IGLV5-39 Immunoglobulin lambda variable 5-39 in Homo sapiens

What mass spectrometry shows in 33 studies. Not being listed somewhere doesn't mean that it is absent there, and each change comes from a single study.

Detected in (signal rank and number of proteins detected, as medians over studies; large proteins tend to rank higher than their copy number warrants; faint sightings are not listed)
• blood plasma | rank 250 of 520 (15 studies, middle half 210 to 300)
• blood serum | rank 230 of 450 (6 studies, 200 to 280)
• tear fluid | rank 670 of 3000 (3 studies, 540 to 2100)
• surgical drain fluid | rank 580 of 1700 (1 study)
• cerebrospinal fluid | rank 890 of 1600 (2 studies, 670 to 1100)

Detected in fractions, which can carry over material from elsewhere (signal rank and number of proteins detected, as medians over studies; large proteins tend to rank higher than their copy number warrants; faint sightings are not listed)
• blood plasma, extracellular vesicles | rank 190 of 880 (3 studies, 160 to 260)

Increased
• full-thickness skin biopsies from leg wounds of healthy older adults | 2 days after wounding vs 1 day after wounding | 1.3x (n=14)

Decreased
• adrenal gland tissue from children | adrenocortical tumour vs normal adrenal tissue | 1.9x (n=32)
• large extracellular vesicles isolated from blood plasma of healthy adults | 7 days storage vs immediate processing, citrate tube | quantified only in Citrate 0 d (n=3)

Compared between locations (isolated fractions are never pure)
• Homo sapiens blood plasma | extracellular vesicles vs neat plasma | quantified only in plasma EVs (n=2, technical repeats)